**Early vaccinia virus infection of human HFFF-TERT fibroblasts with viral DNA replication blocked by cytosine arabinoside**

Telomerase-immortalized human foreskin fibroblasts were infected with vaccinia virus or mock infected for 6 h. Both were given cytosine arabinoside (AraC) from the time of infection. AraC blocks viral DNA replication, so only early viral genes are expressed, and intermediate and late gene expression is prevented. Comparing the two shows which changes need only the early viral proteins.

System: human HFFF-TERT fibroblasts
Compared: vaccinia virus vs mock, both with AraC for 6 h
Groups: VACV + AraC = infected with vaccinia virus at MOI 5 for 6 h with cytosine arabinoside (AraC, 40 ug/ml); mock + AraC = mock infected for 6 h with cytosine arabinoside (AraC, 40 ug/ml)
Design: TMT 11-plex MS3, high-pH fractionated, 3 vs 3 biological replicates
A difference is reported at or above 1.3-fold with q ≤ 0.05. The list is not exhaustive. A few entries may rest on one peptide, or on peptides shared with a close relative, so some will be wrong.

Of 8243 proteins compared, 115 were higher and 56 lower in “VACV + AraC” than in “mock + AraC”.

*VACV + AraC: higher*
OPG30 (Protein OPG030) [P17367]  20-fold
OPG188 (Poxin) [Q01225]  18-fold
OPG200 (Protein OPG200) [P24772]  18-fold
OPG022 (Interleukin-18-binding protein) [P17357]  17-fold
OPG199 (Serine proteinase inhibitor 2) [P15059]  17-fold
OPG173 (Protein OPG173) [Q80HU0]  17-fold
OPG198 (Pseudokinase OPG198) [P24362]  15-fold
OPG089 (Putative nuclease OPG089) [Q80HX0]  15-fold
OPG024 (OPG024 protein) [P17356]  13-fold
OPG178 (Thymidylate kinase) [Q80HT9]  13-fold
OPG055 (Protein OPG055) [Q80HX7]  13-fold
OPG170 (Protein OPG170) [P24766]  13-fold
OPG080 (Ribonucleoside-diphosphate reductase large subunit) [P12848]  13-fold
VACWR178 (Protein A52) [Q01220]  13-fold
OPG034 (Protein OPG034) [P17368]  12-fold
OPG039 (Interferon antagonist OPG040) [P04297]  11-fold
OPG044 (Protein K7) [P68466]  11-fold
OPG038 (Early protein OPG038) [Q80HY2]  11-fold
OPG061 (Protein OPG061) [Q80HX3]  11-fold
OPG191 (Protein OPG191) [P68442]  11-fold
OPG102 (Cap-specific mRNA (nucleoside-2'-O-)-methyltransferase) [P07617]  11-fold
OPG124 (mRNA-capping enzyme regulatory subunit OPG124) [P04318]  11-fold
OPG066 (DNA-directed RNA polymerase 30 kDa polypeptide) [P21603]  11-fold
OPG165 (Protein OPG165) [P24762]  11-fold
OPG159 (Protein OPG159) [P24760]  10-fold
OPG027 (Interferon antagonist OPG027) [P68600]  10-fold
OPG046 (Deoxyuridine 5'-triphosphate nucleotidohydrolase) [P17374]  10-fold
OPG067 (Protein OPG067) [P21606]  10-fold
OPG056 (Protein OPG056) [Q80HX6]  10-fold
OPG101 (Thymidine kinase) [P68563]  10-fold
OPG150 (Intermediate transcription factor 3 large subunit) [Q80HV2]  10-fold
OPG051 (Protein OPG051) [P24359]  9.9-fold
OPG163 (Protein OPG163) [Q01232]  9.8-fold
OPG037 (Inhibitor of Apoptosis OPG037) [P14356]  9.7-fold
OPG050 (Protein OPG050) [P68603]  9.6-fold
OPG148 (DNA polymerase processivity factor component OPG148) [P68710]  9.6-fold
OPG065 (RNA-binding protein OPG065) [P21605]  9.5-fold
OPG019 (Pro-Viral epidermal growth factor) [P01136]  9.4-fold
VACWR165 (Protein A40) [P24765]  9.4-fold
OPG181 (Protein OPG181) [Q01219]  9.4-fold
OPG048 (Ribonucleoside-diphosphate reductase small chain) [P11158]  9.3-fold
OPG204 (Soluble interferon alpha/beta receptor OPG204) [P25213]  9.2-fold
OPG113 (mRNA-capping enzyme catalytic subunit) [P04298]  8.7-fold
OPG116 (Uracil-DNA glycosylase) [P04303]  8.7-fold
OPG110 (Late transcription elongation factor OPG110) [P07242]  8.6-fold
OPG079 (Protein OPG079) [P12923]  8.6-fold
p28 (Truncated p28 protein) [P17366]  8.5-fold
OPG176 (Protein OPG176) [P26672]  8.2-fold
OPG036 (Protein OPG036) [P14357]  8.1-fold
OPG029 (IFN signaling evasion protein OPG029) [P17362]  8.1-fold
OPG071 (DNA polymerase) [P06856]  7.8-fold
VACWR034 (Protein K3) [P18378]  7.6-fold
OPG193 (Soluble interferon gamma receptor OPG193) [P24770]  7.6-fold
OPG174 (3 beta-hydroxysteroid dehydrogenase/Delta 5-->4-isomerase) [P26670]  7.6-fold
OPG197 (Protein OPG197) [Q01229]  7.3-fold
OPG187 (B1 kinase) [P16913]  7.2-fold
OPG164 (Protein OPG164) [P68619]  7.1-fold
OPG131 (DNA-directed RNA polymerase 19 kDa subunit) [P68611]  7-fold
OPG103 (DNA-directed RNA polymerase 22 kDa subunit) [P68609]  6.9-fold
OPG156 (DNA-directed RNA polymerase 35 kDa subunit) [P24757]  6.8-fold
OPG074 (Protein OPG074) [Q80HX1]  6.8-fold
VACWR173 (Protein A47) [P26673]  6.5-fold
OPG087 (Late transcription elongation factor OPG087) [P68456]  6.5-fold
OPG117 (Uncoating factor OPG117) [P04305]  6.4-fold
OPG031 (Protein C4) [P17370]  6.4-fold
VACWR010 (Protein C10) [P03296]  6.3-fold
OPG063 (Poly(A) polymerase catalytic subunit) [P23371]  6.2-fold
OPG105 (DNA-directed RNA polymerase 147 kDa polypeptide) [P07392]  6.2-fold
OPG090 (DNA-directed RNA polymerase 7 kDa subunit) [P68317]  5.8-fold
OPG049 (Protein OPG049) [P24358]  5.3-fold
OPG151 (DNA-directed RNA polymerase 133 kDa polypeptide) [Q76ZP7]  5.2-fold
OPG119 (DNA-directed RNA polymerase 18 kDa subunit) [P04310]  5.2-fold
OPG180 (DNA ligase) [P16272]  5.2-fold
OPG064 (Protein OPG064) [P21604]  5-fold
VACWR026 (Kelch repeat protein C2) [P17371]  4.9-fold
OPG208 (Serine proteinase inhibitor 1) [P15058]  4.8-fold
OPG153 (Envelop protein OPG153) [P24758]  4.7-fold
OPG001 (Inactive chemokine-binding protein) [Q805H7]  4.3-fold
OPG106 (Dual specificity protein phosphatase OPG106) [P07239]  3.9-fold
OPG130 (39kDa core protein OPG130) [P29191]  3.8-fold
KBTB1 (Kelch repeat and BTB domain-containing protein A55) [P24768]  3.5-fold
OPG098 (Core protein VP8) [P03295]  3.5-fold
OPG035 (Protein OPG035) [P17361]  3.3-fold
EGR1 (Early growth response protein 1) [P18146] from Homo sapiens  3.1-fold
OPG097 (Protein OPG097) [P07614]  3-fold
OPG136 (Major core protein OPG136 precursor) [P16715]  3-fold
OPG192 (Protein OPG192) [P68444]  2.9-fold
TNFRSF10D (Tumor necrosis factor receptor superfamily member 10D) [Q9UBN6] from Homo sapiens  2.8-fold
VACWR085 (Assembly protein G7) [P68716]  2.6-fold
OPG155 (Envelope protein OPG155) [P68633]  2.5-fold
OPG062 (Phosphoprotein OPG062) [P07396]  2.5-fold
OPG133 (Early transcription factor 82 kDa subunit) [P20636]  2.4-fold
OPG145 (Transcript termination protein OPG145) [P16712]  2.3-fold
OPG129 (Major core protein OPG129) [P06440]  2.2-fold
OPG190 (Protein OPG190) [Q01227]  2.2-fold
OPG157 (Protein OPG157) [P68596]  2.2-fold
OPG144 (Virion membrane protein OPG144 precursor) [P68593]  2.1-fold
OPG154 (Protein OPG154) [P11258]  2-fold
OPG201 (Interleukin-1-binding protein) [P25212]  1.9-fold
HIF1A (Hypoxia-inducible factor 1-alpha) [Q16665] from Homo sapiens  1.9-fold
OPG109 (RNA polymerase-associated transcription-specificity factor RAP94) [P68438]  1.9-fold
OPG111 (DNA topoisomerase 1B) [P68698]  1.9-fold
OPG123 (Nucleoside triphosphatase I) [P05807]  1.8-fold
ETS2 (Protein C-ets-2) [P15036] from Homo sapiens  1.8-fold
PTGS2 (Prostaglandin G/H synthase 2) [P35354] from Homo sapiens  1.7-fold
OPG085 (Metalloendopeptidase OPG085) [P16713]  1.7-fold
OPG126 (Viral late gene transcription factor 2) [P07610]  1.7-fold
OPG138 (25 kDa core protein OPG138) [Q80HV7]  1.6-fold
OPG077 (Telomere-binding protein OPG077) [P16714]  1.6-fold
OPG132 (Virion morphogenesis protein OPG132) [P29192]  1.5-fold
OPG075 (Glutaredoxin-1) [P68692]  1.5-fold
VACWR025 (Complement control protein C3) [P68638]  1.5-fold
JUN (Transcription factor Jun) [P05412] from Homo sapiens  1.4-fold
CCN2 (CCN family member 2) [P29279] from Homo sapiens  1.4-fold
OPG057 (Envelope phospholipase OPG057) [P04021]  1.4-fold

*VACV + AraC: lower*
IFIT5 [Q13325]  3.6-fold
CITED2 [Q99967]  2.7-fold
FRMD6 [Q96NE9]  2.4-fold
EPB41L5 [Q9HCM4]  2.4-fold
TERT [O14746]  2.3-fold
CREB3L2 [Q70SY1]  2.3-fold
DENND4C [Q5VZ89]  2.2-fold
CDC25B [P30305]  2.1-fold
PPDPF [Q9H3Y8]  2.1-fold
HDAC5 [Q9UQL6]  2-fold
IFIT1 [P09914]  1.9-fold
CREB3L1 [Q96BA8]  1.9-fold
TWIST2 [Q8WVJ9]  1.8-fold
FBXO22 [Q8NEZ5]  1.8-fold
GPC1 [P35052]  1.8-fold
TRIM13 [O60858]  1.8-fold
TNRC18 [O15417]  1.7-fold
RTL8C [A6ZKI3]  1.7-fold
IFFO1 [Q0D2I5]  1.7-fold
TCHP [Q9BT92]  1.7-fold
CST3 [P01034]  1.7-fold
SDC1 [P18827]  1.6-fold
MAGED1 [Q9Y5V3]  1.6-fold
IFFO2 [Q5TF58]  1.5-fold
SCAND1 [P57086]  1.5-fold
HMGCR [P04035]  1.5-fold
GAS1 [P54826]  1.5-fold
SCRIB [Q14160]  1.5-fold
HDAC4 [P56524]  1.5-fold
THBS1 [P07996]  1.5-fold
TP53 [P04637]  1.4-fold
IGFBP6 [P24592]  1.4-fold
MLPH [Q9BV36]  1.4-fold
COL1A1 [P02452]  1.4-fold
FER [P16591]  1.4-fold
RCAN1 [P53805]  1.4-fold
CXXC5 [Q7LFL8]  1.4-fold
TSPYL4 [Q9UJ04]  1.4-fold
NCKAP5L [Q9HCH0]  1.4-fold
TRIM5 [Q9C035]  1.4-fold
MAP4K2 [Q12851]  1.4-fold
COL1A2 [P08123]  1.4-fold
ARID5B [Q14865]  1.4-fold
CDC42EP3 [Q9UKI2]  1.4-fold
CDR2 [Q01850]  1.4-fold
CD248 [Q9HCU0]  1.4-fold
EFNB2 [P52799]  1.4-fold
IFIT3 [O14879]  1.4-fold
EPHB4 [P54760]  1.4-fold
SKP2 [Q13309]  1.3-fold
RASA2 [Q15283]  1.3-fold
COL5A3 [P25940]  1.3-fold
SHKBP1 [Q8TBC3]  1.3-fold
RHOB [P62745]  1.3-fold
MT2A [P02795]  1.3-fold
FRMD4A [Q9P2Q2]  1.3-fold

The viral proteins that accumulate are mainly early gene products. They include immune modulators such as interleukin-18-binding protein, serine proteinase inhibitor 2, the soluble interferon alpha/beta receptor and poxin, along with nucleotide-metabolism enzymes such as thymidylate kinase, ribonucleotide reductase and dUTPase. Among host proteins, the class II histone deacetylases HDAC5 and HDAC4 and the interferon-induced IFIT1 and IFIT5 are lower, so early viral functions alone are enough for these losses.